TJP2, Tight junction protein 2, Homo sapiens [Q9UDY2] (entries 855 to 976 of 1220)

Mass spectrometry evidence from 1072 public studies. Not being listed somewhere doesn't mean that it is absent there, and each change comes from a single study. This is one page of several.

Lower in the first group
- retinoic acid then retinoic acid plus TPA in 3% FBS for 6 days vs undifferentiated, in human SH-SY5Y neuroblastoma cells: 2.6× (n=3)
- differentiation for 10 days vs undifferentiated, wild type, in human SH-SY5Y neuroblastoma cells: 2.3× (n=3)
- PIK3R2 siRNA vs nonspecific siRNA, in human SKOV3 ovarian cancer cells: 1.7× (n=3)
- 4 days vs 0 min of differentiation, in human pluripotent stem cells differentiating into cerebral organoids: 1.9× (n=4)
- 8 days vs 0 min of differentiation, in human pluripotent stem cells differentiating into cerebral organoids: 2.2× (n=4)
- FB23-2 (8 µM, 24 h) vs DMSO, in patient-derived SU-DIPGXIII diffuse midline glioma cells: quantified only in DMSO control (n=3)
- GPX1 shRNA knockdown vs non-targeting control shRNA, in human T-5H-FC#1 myxoid liposarcoma model cells transduced with lentiviral shRNA, grown as adherent monolayer cultures: 2.3× (n=3)
- TA shRNA knockdown vs no knockdown, both with doxycycline for 9 days, in human WaGa Merkel cell carcinoma cells: 2.8× (n=3)
- TA shRNA knockdown vs wild type (10 days), in human WaGa Merkel cell carcinoma cells: 2.8× (n=3)
- aging vs control, in human WI-38 fibroblast cells: 1.6×

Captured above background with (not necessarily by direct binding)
- CAR-BirA BioID vs control construct, in streptavidin pull-downs from human 16HBE bronchial epithelial cells: 1800× (n=4)
- PLIN1-APEX2 labeling vs negative control without H2O2, both with forskolin, in neutravidin pull-downs of biotinylated proteins from human adipocytes differentiated in culture from adipose-derived progenitor cells: quantified only in PLIN1 Fsk (n=3)
- biotin labeling vs no biotin, both after bafilomycin A1 pretreatment, in streptavidin pull-downs from human cells expressing miniTurbo-OPTN-GFP: 12× (n=4)
- LNA phosphorothioate SSO pull-down vs beads alone, in streptavidin bead pull-downs from lysates of differentiated human KM571 muscle cells: quantified only in LNA SSO (n=3)
- 2'MOE phosphorothioate SSO pull-down vs beads alone, in streptavidin bead pull-downs from lysates of differentiated human KM571 muscle cells: quantified only in 2'MOE SSO (n=3)
- tcDNA phosphorothioate SSO pull-down vs beads alone, in streptavidin bead pull-downs from lysates of differentiated human KM571 muscle cells: quantified only in tcDNA SSO (n=3)
- tcDNA TSB-C1 pull-down vs beads alone, in streptavidin bead pull-downs from lysates of differentiated human KM571 muscle cells: quantified only in tcDNA TSB-C1 (n=3)
- tcDNA TSB-T3 pull-down vs beads alone, in streptavidin bead pull-downs from lysates of differentiated human KM571 muscle cells: quantified only in tcDNA TSB-T3 (n=3)
- PIH1D1 BioID vs EGFP BioID, starvation, in streptavidin pull-downs of BioID-labelled proteins from human Flp-In T-REx 293 cells: 2.1× (n=3)
- FLAG-TurboID-UPF1 vs FLAG-TurboID alone, in wild-type cells, in streptavidin pull-downs of biotinylated proteins from human Flp-In T-REx 293 cells expressing FLAG-TurboID constructs: quantified only in UPF1 WT (n=3)
- FLAG-TurboID-UPF1 vs FLAG-TurboID alone, in SMG7 knockout cells with SMG5 knockdown, in streptavidin pull-downs of biotinylated proteins from human Flp-In T-REx 293 cells expressing FLAG-TurboID constructs: quantified only in UPF1 KO+SMG5 KD (n=3)
- TurboID-PARP7 pull-down vs parental cells without TurboID, in streptavidin pull-downs of biotinylated proteins from human HAP1 cells: quantified only in TurboID-PARP7 (n=3)
- ARID1A antibody pull-down vs IgG control, in anti-ARID1A co-immunoprecipitations from human HBLAK urothelial cells: 5000× (n=3)
- miniTurbo-NEDD4-1 proximity labeling vs miniTurbo alone, in streptavidin pull-downs of biotinylated proteins from human T-REx Flp-In HEK293 cells expressing Flag-miniTurbo: 2.5× (n=2)
- BirA*-FLAG-HDLBP induced (doxycycline) vs uninduced, both with biotin, in streptavidin pull-downs of biotinylated proteins from human HEK293 Flp-In T-REx cells carrying BirA*-FLAG-HDLBP: quantified only in HDLBP BioID (n=2)
- nsp1-BioID2 pull-down vs BioID2-HA control pull-down, in streptavidin pull-downs of biotinylated proteins from human HEK293 cells expressing BioID2 fusions: 5.8× (n=2)
- RNPS1 C-terminal deletion-TurboID vs NLS-TurboID control, in streptavidin pull-downs of biotinylated proteins from human HEK293 Flp-In T-REx cells expressing FLAG-TurboID constructs: quantified only in RNPS1 DelC (n=4)
- APEX2-CFTR WT pull-down vs non-transfected cells, in streptavidin pull-downs of biotinylated proteins from human HEK293 cells: 4.7× (n=3)
- BioID2-RPA1 pull-down vs parental cells without bait, untreated, in streptavidin pull-downs of biotinylated proteins from human HEK293 Flp-In T-REx cells: quantified only in RPA1 untreated (n=3)
- BioID2-RPA3 pull-down vs parental cells without bait, untreated, in streptavidin pull-downs of biotinylated proteins from human HEK293 Flp-In T-REx cells: quantified only in RPA3 untreated (n=3)
- APEX-ABCC4 vs knockout cells without APEX construct, DMSO-treated, in streptavidin pull-downs of APEX-ABCC4 proximity labeling in ABCC4-knockout HEK293 cells: quantified only in ABCC4 DMSO (n=2)
- anti-CCT3 IP vs mock IgG IP, cytoplasmic fraction, in pull-downs from the cytoplasmic fraction of DSP-crosslinked human HEK293-F cells: quantified only in cytoplasm CCT3 (n=4)
- FLAG-SCRIB pull-down vs control pull-down, in anti-FLAG pull-downs from human HEK293T cells: 1300× (n=9)
- organic solvent extraction of cross-linked nucleic acid-protein complexes vs total cell lysate, in human 293T cells: 3.4× (n=3)
- APEX2-SEC12 vs APEX2 alone, in parental cells, in human 293T cells expressing APEX2 alone or APEX2-tagged ER exit site components: quantified only in PAR SEC12 (n=4)
- APEX2-SEC13 vs APEX2 alone, in parental cells, in human 293T cells expressing APEX2 alone or APEX2-tagged ER exit site components: quantified only in PAR SEC13 (n=4)
- APEX2-SEC23B vs APEX2 alone, in parental cells, in human 293T cells expressing APEX2 alone or APEX2-tagged ER exit site components: quantified only in PAR SEC23B (n=4)
- APEX2-SEC24A vs APEX2 alone, in parental cells, in human 293T cells expressing APEX2 alone or APEX2-tagged ER exit site components: quantified only in PAR SEC24A (n=4); this study has 8 more such comparisons
- miniTurbo-CSNK1G1 (30 min biotin) vs miniTurbo-V5 alone (60 min biotin), in streptavidin pull-downs from human HEK293T cells: quantified only in CK1γ1 bait (n=3)
- miniTurbo-CSNK1G2 (30 min biotin) vs miniTurbo-V5 alone (60 min biotin), in streptavidin pull-downs from human HEK293T cells: quantified only in CK1γ2 bait (n=3)
- miniTurbo-CSNK1G3 (30 min biotin) vs miniTurbo-V5 alone (60 min biotin), in streptavidin pull-downs from human HEK293T cells: quantified only in CK1γ3 bait (n=3)
- APEX2-HspB2 with equimolar HspB3 vs APEX2-NLS control, in streptavidin pull-downs of biotinylated proteins from human HEK293T cells: 2.6× (n=2)
- TurboID-FOXN4 pull-down vs TurboID alone, in streptavidin pull-downs from human 293T cells expressing TurboID: 3.3× (n=3)
- BioID2-LRRK2 pull-down vs BioID2 tag alone, in BioID2 streptavidin pull-downs from human HEK293T cells: 11× (n=9)
- induced MC089-FLAG pull-down vs empty vector pull-down, in anti-FLAG pull-downs from human HEK293T cells: quantified only in MC089 induced (n=4)
- BirA-alpha-catenin pull-down vs BirA empty vector, in streptavidin pull-downs from human HLF hepatocellular carcinoma cells expressing doxycycline-induced BirA-tagged proteins: 4.7× (n=3)
- His-VHHp62 pull-down vs beads without VHHp62, in anti-His magnetic bead pull-downs from lysates of human Huh7 cells: 5.5× (n=3)
- FLAG-TAZ S89A pull-down vs GFP control pull-down, in anti-FLAG pull-downs from human umbilical vein endothelial cells (HUVECs) transduced with adenovirus: 2.4× (n=3)
- FLAG-YAP S127A pull-down vs GFP control pull-down, in anti-FLAG pull-downs from human umbilical vein endothelial cells (HUVECs) transduced with adenovirus: 2.5× (n=3)
- BirA-YAP pull-down vs BirA empty, in streptavidin BioID pull-downs from human LX-2 hepatic stellate cells: 5.1× (n=3)
- BirA-TAZ pull-down vs BirA empty, in streptavidin BioID pull-downs from human LX-2 hepatic stellate cells: 7× (n=3)
- Tks5-BirA* pull-down vs BirA* alone pull-down, in avidin pull-downs of biotinylated proteins from human MDA-MB-231 breast cancer cells stably expressing BirA* fusions, grown on gelatin with biotin: 2.6× (n=2)
- DeltaPX-Tks5-BirA* pull-down vs BirA* alone pull-down, in avidin pull-downs of biotinylated proteins from human MDA-MB-231 breast cancer cells stably expressing BirA* fusions, grown on gelatin with biotin: 3.7× (n=2)
- MFN2 pull-down vs IgG control pull-down, in wild-type cells, in anti-MFN2 immunoprecipitations from human MShef11 embryonic stem cells vs anti-IgG control immunoprecipitations from human MShef11 embryonic stem cells: 3.5× (n=3)
- anti-BOLL pull-down vs IgG control pull-down, in immunoprecipitates from oocyte-like cells differentiated from human H9 embryonic stem cells with BMP4 and BOLL overexpression: 2.3× (n=2)
- APEX2-CCNF biotinylation with biotin-phenol vs without biotin-phenol, in streptavidin pull-downs from human SH-SY5Y cells stably expressing myc-APEX2-CCNF: quantified only in with biotin-phenol (n=3)
- ARID1A antibody pull-down vs IgG control, in anti-ARID1A co-immunoprecipitations from human UROtsa urothelial cells: 140× (n=3)
- FRS2-APEX2 pull-down vs FRS2-mNeonGreen no-APEX control, in serum-free medium, in streptavidin pull-downs of biotin-phenol-labeled proteins from human UW228 medulloblastoma cells expressing FRS2 fusions: 3× (n=3)

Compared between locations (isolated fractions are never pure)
- embryonal carcinoma cells vs foreskin fibroblasts, in Homo sapiens: 4.7× higher (n=3)
- primary adipocytes vs stromal vascular fraction, in Homo sapiens: 2.3× higher (n=7)
- anion exchange early peak vs protein extract, in guanidine-HCl extracts of thoracic aortic aneurysm tissue from patients: 8.8× higher (n=3)
- anion exchange late peak vs early peak, in guanidine-HCl extracts of thoracic aortic aneurysm tissue from patients: 7.2× lower (n=3)
- density fraction 4 (endo-lysosomal-enriched EVs) vs fraction 1 (plasma membrane-enriched EVs), in extracellular vesicles isolated by density gradient from postmortem brain tissue of individuals with Alzheimer's disease: 3.3× higher (n=8)
- density fraction 8 vs fraction 1, in extracellular vesicles isolated by density gradient from postmortem brain tissue of individuals with Alzheimer's disease: 3.5× higher (n=5)
- nucleus vs cytosol, resting cells, in Homo sapiens CD4+ T cells: 2.1× lower (n=3)
- membrane/organelle fraction vs cytosol, resting cells, in Homo sapiens CD4+ T cells: 1.9× lower (n=3)
- isolated cerebral vessels vs bulk cortical tissue, in cortical brain tissue of healthy adult humans: 2.5× lower (n=4)
- nucleus vs cytoplasm in mock-infected cells, in Homo sapiens cultured cells: 7.2× higher (n=4)
- cultured fibroblasts vs cultured keratinocytes, in Homo sapiens: 3.3× lower (n=5)
- supermeres vs extracellular vesicle pellet, 2D culture, in conditioned medium of human DiFi colorectal cancer cells: 4.3× lower (n=3)
- exomeres vs extracellular vesicle pellet, 3D culture, in conditioned medium of human DiFi colorectal cancer cells: quantified only in EV pellet 3D (n=3)
- supermeres vs extracellular vesicle pellet, 3D culture, in conditioned medium of human DiFi colorectal cancer cells: quantified only in EV pellet 3D (n=3)
- heavy EVs vs small EVs, in conditioned medium of human DiFi colorectal cancer cells grown in a 3D hollow-fiber bioreactor: 26× lower (n=4)
- non-vesicular fraction vs small EVs, in conditioned medium of human DiFi colorectal cancer cells grown in a 3D hollow-fiber bioreactor: 11× lower (n=4)
- embryonic stem cells vs foreskin fibroblasts, in Homo sapiens: 4.6× higher (n=3)
- fibroblasts vs embryonic stem cells, in Homo sapiens: 4.1× lower (n=3)
- fibroblasts vs iPSCs, in Homo sapiens: 1.6× lower (n=3)
- HCT116 vs HCT15 cells, both with BSA vehicle, in Homo sapiens: 3.8× lower (n=6)
- nuclear fraction vs cytoplasmic fraction, in Homo sapiens HEK293F cells: 2.2× higher (n=4)
- microsomes vs cell lysate, in human HEK293T cells expressing cleavable epitope-tagged SEC61b: 1.9× lower (n=3)
- hepatic stellate cells vs hepatocytes, in Homo sapiens: 6.9× lower (n=3)
- HepG2 cells vs PH5CH hepatocytes, in Homo sapiens: 1.6× higher (n=3)
- HLE cells vs PH5CH hepatocytes, in Homo sapiens: 2.4× lower (n=3)
- HT-29 cells vs iPSCs, in Homo sapiens: 1.7× higher (n=3)
- Huh-7 Lunet hepatoma cells vs HEK293 cells, in Homo sapiens: 4.4× higher (n=4)
- hiPS cells vs HEK293 cells, both carrying inducible KRAB-dCas9, in Homo sapiens: 9.8× higher (n=3)
- 100,000 g pellet vs 10,000 g pellet, in extracellular vesicles from conditioned medium of human Jurkat cells: 6.6× lower (n=3)
- KURAMOCHI vs NIHOVCAR3 cells, in Homo sapiens: 1.8× lower (n=6)
- KURAMOCHI vs CAOV3 cells, in Homo sapiens: 1.8× lower (n=6)
- left atrium vs left ventricle, in human heart tissue biopsies from patients undergoing mitral valve surgery: 2.1× lower (n=3)
- islets vs exocrine tissue, non-pregnant, in Homo sapiens: 1.6× lower (n=6)
- stroma vs tumor epithelium, in Homo sapiens: 8.1× lower (n=15)
- RKO cells vs iPSCs, in Homo sapiens: 3.3× lower (n=3)
- subacromial bursa vs supraspinatus tendon, in Homo sapiens: 1.8× higher (n=7)
- small extracellular vesicles vs cell lysate, in human SW480 colorectal cancer cells: 10× higher (n=3)
- large extracellular vesicles vs cell lysate, in human SW480 colorectal cancer cells: 10× higher (n=3)
- small membrane-bound remnants vs cell lysate, in human SW480 colorectal cancer cells: 4.6× higher (n=3)
- small extracellular vesicles vs cell lysate, in human SW620 colorectal cancer cells: 4.3× higher (n=3)
- large extracellular vesicles vs cell lysate, in human SW620 colorectal cancer cells: 3.8× higher (n=3)
- small membrane-bound remnants vs cell lysate, in human SW620 colorectal cancer cells: 2.9× higher (n=3)
- whole adipose tissue vs stromal vascular fraction, in Homo sapiens: 2.2× higher (n=7)
- white matter vs cortex in control brain, in laser-microdissected formalin-fixed post-mortem human brain tissue: 8.6× higher (n=3)

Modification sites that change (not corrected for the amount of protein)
- K1042 acetylation (Q9UDY2): HDAC3 knockout with catalytically inactive HDAC3 vs wild type, in human HAP1 cells: 1.8× higher (n=3)
- K1113 acetylation (Q9UDY2): HDAC3 knockout with catalytically inactive HDAC3 vs wild type, in human HAP1 cells: 1.6× higher (n=3)
- S1031 phosphorylation (Q9UDY2): 10% serum (10 min) vs untreated, in human ML-1 cells: 11× lower (n=4)
- S1067 phosphorylation (Q9UDY2): CRP-XL (10 µg/ml, 5 min) vs resting, in washed blood platelets from healthy adult volunteers: 1.4× lower (n=5)
- S1067 phosphorylation (Q9UDY2): 10% serum (10 min) vs untreated, in human HaCaT cells: 2.8× lower (n=4)
- S1067 phosphorylation (Q9UDY2): cisplatin for 24 h vs untreated, V5-CT45 cells, in human OVCAR5 ovarian cancer cells: 1.8× higher (n=4)
- S1067 phosphorylation (Q9UDY2): 2 µM rosiglitazone vs solvent control, in differentiated human SGBS adipocytes at day 12: 15× higher (n=4)
- S1067 phosphorylation (Q9UDY2): ETC-159 (56 h) vs vehicle, in orthotopic xenograft tumours of human HPAF-II pancreatic cancer cells in NSG mice: 1.7× higher (n=5)
- S1068 phosphorylation (Q9UDY2): cisplatin for 24 h vs untreated, V5 control cells, in human OVCAR5 ovarian cancer cells: 2.8× higher (n=4)
- S1068 phosphorylation (Q9UDY2): cisplatin for 24 h vs untreated, V5-CT45 cells, in human OVCAR5 ovarian cancer cells: 3.2× higher (n=4)
- S1156 phosphorylation (Q9UDY2): 2 µM rosiglitazone vs solvent control, in differentiated human SGBS adipocytes at day 12: 1.6× higher (n=4)
- S1156 phosphorylation (Q9UDY2): differentiated adipocytes (solvent) vs preadipocytes, in differentiated human SGBS adipocytes at day 12 vs human SGBS preadipocytes: 2.5× higher (n=4)
- S1159 phosphorylation (Q9UDY2): hypoxia and glucose deprivation vs normoxia and glucose-replete, in human 5637 bladder cancer cells: 1.6× higher (n=3)
- S1159 phosphorylation (Q9UDY2): CRP-XL (10 µg/ml, 5 min) vs resting, in washed blood platelets from healthy adult volunteers: 1.5× lower (n=5)
- S1159 phosphorylation (Q9UDY2): osimertinib-resistant AZR3 vs sensitive parental, both treated with 50 nM osimertinib for 1 h, in human H1975 lung adenocarcinoma cells: 1.6× higher (n=3)
- S1159 phosphorylation (Q9UDY2): activation for 6 h vs unstimulated, in human Jurkat T cells: 1.8× lower (n=3)
- S1159 phosphorylation (Q9UDY2): activation for 18 h vs unstimulated, in human Jurkat T cells: 1.9× lower (n=3)
- S1159 phosphorylation (Q9UDY2): MRTX1257 (24 h) vs DMSO, in human MIA PaCa-2 pancreatic cancer cells: 1.5× higher (n=4)
- S1159 phosphorylation (Q9UDY2): USP7 inhibitor (4 h) vs untreated, in human retinal pigment epithelial cells: 1.3× lower (n=2)
- S1159 phosphorylation (Q9UDY2): okadaic acid vs untreated, in human retinal pigment epithelial cells: 1.5× lower (n=3)